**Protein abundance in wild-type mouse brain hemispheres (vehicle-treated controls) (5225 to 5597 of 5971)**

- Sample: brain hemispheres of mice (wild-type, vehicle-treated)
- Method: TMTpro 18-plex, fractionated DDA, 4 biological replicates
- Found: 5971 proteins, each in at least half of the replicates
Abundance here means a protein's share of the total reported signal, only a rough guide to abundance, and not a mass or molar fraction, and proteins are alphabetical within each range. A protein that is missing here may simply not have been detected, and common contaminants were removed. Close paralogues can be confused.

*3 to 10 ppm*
gene_name,accession
2410002F23Rik,Q3TE80
Abca3,Q8R420
Abcc8,B2RUS7
Acox3,Q9EPL9
Adarb1,Q91ZS8
Adcy6,Q01341
Ahctf1,Q8CJF7
Ahsa2,Q8N9S3
Aifm2,Q8BUE4
Alkbh5,Q3TSG4
Amacr,O09174
Amdhd2,Q8JZV7
Amigo1,Q80ZD8
Amot,Q8VHG2
Ankrd11,E9Q4F7
Ankrd13d,Q6PD24
Ankrd27,Q3UMR0
Arap1,Q4LDD4
Arid5b,Q8BM75
Arl10,Q9QXJ4
Arnt2,Q61324
Ash2l,Q91X20
B3gat3,P58158
Bbs2,Q9CWF6
Bcl11b,Q99PV8
Bex2/Bex1,Q9WTZ8
Bicd1,Q8BR07
Bin2,D3Z6Q9
Bltp3a,B2KF50
Bmpr1a,P36895
Borcs5,Q9D920
Borcs6,Q9D6W8
Bptf,A2A654
Brd2,Q7JJ13
Bscl2,Q9Z2E9
Ca7,Q9ERQ8
Cacnb2,Q8CC27
Carmil3,Q3UFQ8
Cavin3,Q91VJ2
Ccnyl1,D3YUJ3
Ccser2,Q3UHI0
Cdc27,A2A6Q5
Cdk5rap1,Q8BTW8
Cggbp1,Q8BHG9
Chdh,Q8BJ64
Chlsn,Q9CXL3
Chrm3,Q9ERZ3
Ciao3,Q7TMW6
Clcn2,Q9R0A1
Cldnd1,Q9CQX5
Clstn3,Q99JH7
Cnnm3,Q32NY4
Cntn3,Q07409
Cog4,Q8R1U1
Col12a1,Q60847
Col3a1,P08121
Coq10b,Q3THF9
Cpq,Q9WVJ3
Crebbp,P45481
Crnkl1,P63154
Cstf2t,Q8C7E9
Cstpp1,Q8BHR8
Cth,Q8VCN5
Ctnna3,Q65CL1
Cttnbp2nl,Q99LJ0
Cx3cl1,O35188
Cxadr,P97792
Cybc1,Q3TYS2
D8Ertd738e,Q8R1F0
Dffa,O54786
Dhcr24,Q8VCH6
Dnajc12,Q9R022
Dnajc9,Q91WN1
Dner,Q8JZM4
Dop1b,Q3UHQ6
Dph2,Q9CR25
Dpy19l1,A6X919
Dstyk,Q6XUX1
Dtnbp1,Q91WZ8
Dusp14,Q9JLY7
Dynlt3,P56387
Edrf1,Q6GQV7
Eif1ad,Q3THJ3
Elavl2,Q60899
Eogt,Q8BYW9
Eps8l1,Q8R5F8
Ercc3,P49135
Evi5,P97366
Exd2,Q8VEG4
Fam110b,Q8C739
Fam117b,Q3U3E2
Fam217b,A2AJW5
Fam219a,Q9D772
Fat1,F2Z4A3
Fdx2,Q9CPW2
Fgf13,P70377
Fggy,A2AJL3
Fhip1b,Q3U2I3
Fibcd1,A2AV25
Flrt1,Q6RKD8
Focad,A2AKG8
Frmpd3,A0A140LIW3
Gabra5,Q8BHJ7
Gadd45gip1,Q9CR59
Ganc,Q8BVW0
Gbp6/Gbp4,A0A0G2JDV3
Gfm2,Q8R2Q4
Gla,P51569
Gm45062,E0CZ38
Gpr89,Q8BS95
Gprc5b,Q923Z0
Grb14,Q9JLM9
Grip2,E0CXS4
Gstm4,Q8R5I6
Gtf2b,P62915
Gtf3c1,Q8K284
Gtf3c4,Q8BMQ2
Hacl1,Q9QXE0
Hapln3,Q80WM5
Hexim1,Q8R409
Hlcs,Q920N2
Hsd17b7,O88736
Iap,P03975
Ift81,O35594
Igf2r,Q07113
Igfbp5,Q07079
Igsf11,P0C673
Igsf3,Q6ZQA6
Ilrun,Q3TT38
Ing4/Ing5,Q8C0D7
Inpp5b,Q8K337
Inppl1,Q6P549
Insr,P15208
Ip6k1,Q6PD10
Irs1,P35569
Itga7,Q61738
Jmjd1c,Q69ZK6
Jmy,Q9QXM1
Kat7,Q5SVQ0
Kcnb2,A6H8H5
Kcnh5,Q920E3
Kctd10/Tnfaip1/Kctd13,Q922M3
Keap1,Q9Z2X8
Klhl9/Klhl13,Q6ZPT1
Kmt2a,P55200
Krit1,Q6S5J6
Larp4,Q8BWW4
Lgals3,P16110
Limk2,O54785
Lmf1,Q3U3R4
Lrfn3,Q8BLY3
Lrfn4,Q80XU8
Lrp4,Q8VI56
Lrrc8b,Q5DU41
Lrrtm2,Q8BGA3
Lsp1,P19973
Ly6e,Q64253
Lyrm1,Q9CQB7
Lyrm7,Q9DA03
Lyrm9,Q3UN90
Maco1,Q7TQE6
Macrod2,Q3UYG8
Magee1,Q6PCZ4
Magt1,Q9CQY5
Man1a2,P39098
Map1lc3b,Q9CQV6
Map3k13,Q1HKZ5
Map4k5,Q8BPM2
Maz/Patz1,P56671
Mboat2,Q8R3I2
Mcm2,P97310
Megf8,P60882
Mettl3,Q8C3P7
Mga,A2AWL7
Mgarp,Q8VI64
Mknk1,O08605
Mkrn2,Q9ERV1
Mpdu1,Q9R0Q9
Mpped2,Q9CZJ0
Mrpl10,Q3TBW2
Mrpl53,Q9D1H8
Mrps14,Q9CR88
Mtm1,Q9Z2C5
Mtmr3,Q8K296
Mul1,Q8VCM5
Myo1e/Myo1f,E9Q634
Myt1l,P97500
Naa30,Q8CES0
Naa38,Q9D2U5
Nelfa,Q8BG30
Nelfb,Q8C4Y3
Nhsl2,B1AXH1
Nipbl,Q6KCD5
Nit1,Q8VDK1
Nkain4,Q9JMG4
Nkrf,Q8BY02
Nmd3,Q99L48
Nme7,Q9QXL8
Nol4,P60954
Nop16,Q9CPT5
Nrsn1,P97799
Ntsr2,P70310
Nudt16l1,Q8VHN8
Nup58,Q8R332
Nup88,Q8CEC0
Obi1,Q8K2Y0
Ocln,Q61146
Otud6b,Q8K2H2
Palld,Q9ET54
Panx2,Q6IMP4
Pard3,B7ZNY3
Parvb,Q9ES46
Pcyt1b,Q811Q9
Pde7b,Q9QXQ1
Pdyn,O35852
Pex1,Q5BL07
Phactr4,Q501J7
Phax,Q9JJT9
Phc3,Q8CHP6
Phf3,B2RQG2
Pianp,Q6P1B3
Pja1,O55176
Pkp2,Q9CQ73
Plaat3,Q8R3U1
Plekha2,Q9ERS5
Pllp,Q9DCU2
Plppr2,Q8VCY8
Pnisr,A2AJT4
Podxl,Q9R0M4
Polr2i,P60898
Polr2j,O08740
Pou3f3,P31361
Ppcs,Q8VDG5
Ppil3,Q9D6L8
Ppm1l,Q8BHN0
Ppp1r16a,Q923M0
Ppp3cc,P48455
Prag1,Q571I4
Prkcq,Q02111
Prpf38a,Q4FK66
Psmb8,P28063
Psmg1,Q9JK23
Ptgs1,P22437
Ptpn2,Q06180
Ptpn21,Q62136
Ptprc,P06800
Ptprg,Q05909
Ptprk,P35822
Q8K039,Q8K039
Qrsl1,Q9CZN8
R3hdm1,E9Q9Q2
Rab34,Q64008
Rab37,Q9JKM7
Rabep2,Q91WG2
Rad50,P70388
Rai14,Q9EP71
Rasd2,P63032
Raver1,Q9CW46
Rbm33,Q9CXK9
Rbm42,Q91V81
Rbms3,Q8BWL5
Rdh13,Q8CEE7
Rgs8,Q8BXT1
Ric8b,Q80XE1
Rlig1,Q8BHN7
Rmc1,Q8VC42
Rnd2,Q9QYM5
Rnf112,Q96DY5
Rnf157,Q3TEL6
Rnf167,Q91XF4
Rpap1,Q80TE0
Rrm2b,Q6PEE3
Rwdd2a,Q9D9S3
S100a8,P27005
Samd4b,Q80XS6
Scap,Q6GQT6
Sdsl,Q8R238
Sh2d5,Q8JZW5
Skor1,Q8BX46
Slain1,Q68FF7
Slc25a16,Q8C0K5
Slc25a36,Q922G0
Slc26a6,Q8CIW6
Slc27a2,O35488
Slc29a1,Q9JIM1
Slc4a1ap,E9Q585
Slc4a2,P13808
Slc6a13,P31649
Slc6a3,Q61327
Slc6a6,O35316
Slc7a11,Q9WTR6
Slco1c1,Q9ERB5
Slit1,Q80TR4
Smg1,Q8BKX6
Smim13,E9Q942
Smyd5,Q3TYX3
Snrnp27,Q8K194
Snx16,Q8C080
Snx19,Q6P4T1
Snx21,Q3UR97
Sod3,O09164
Sorcs1,Q9JLC4
Sox10,Q04888
Spag7,Q7TNE3
Sphk2,Q9JIA7
Spred2,Q924S7
Srcap,A0A087WNX7
Sugp1,Q8CH02
Surf1,P09925
Sytl5,Q80T23
Syvn1,Q9DBY1
Szt2,A2A9C3
Tab3,Q571K4
Tbc1d8b,A3KGB4
Tbr1,Q64336
Tceal1,Q921P9
Terf2ip,Q91VL8
Tfe3,Q64092
Tlk1,Q8C0V0
Tmem119,Q8R138
Tmem121b,Q99MX7
Tmem143,Q8VD26
Tmem160,Q9D938
Tmem192,Q9CXT7
Tmem229a,B9EJI9
Tmem240,B2RWJ3
Tmem245,B1AZA5
Tmem266,Q8BZB3
Tom1l1,Q923U0
Trafd1,Q3UDK1
Trim36,Q80WG7
Trmt1,Q3TX08
Trmt10c,Q3UFY8
Trmt6,Q8CE96
Trmu,Q9DAT5
Tspan6,O70401
Ttc27,Q8CD92
Ttc33,Q9D6K7
Tubgcp4,Q9D4F8
Tulp3,O88413
Tyw5,A2RSX7
Use1,Q9CQ56
Usp20,Q8C6M1
Usp25,P57080
Vav3,Q9R0C8
Vezt,Q3ZK22
Wdfy2,Q8BUB4
Wdr19,Q3UGF1
Wdtc1,Q80ZK9
Wnk3,Q80XP9
Zdhhc8,Q5Y5T5
Zfp941,Q6NV92
Zfr2,E9Q5M4
Zfyve26,Q5DU37
Zmat1,Q3V0C1
Znf148,Q61624
Znf22,Q9ERU3
Znhit6,Q3UFB2

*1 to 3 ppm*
gene_name,accession
Cdk12,Q14AX6
Cux1,P53564
Ep400,Q8CHI8
Exosc4,Q921I9
Glra1,Q64018
Il33,Q8BVZ5
Jund,P15066
Mon1a,Q6PDG8
Nyap1,Q6PFX7
Pphln1,Q8K2H1
Senp7,Q8BUH8
Vash1,Q8C1W1
Wac,Q924H7
Zfx,P17012
Znf532,Q6NXK2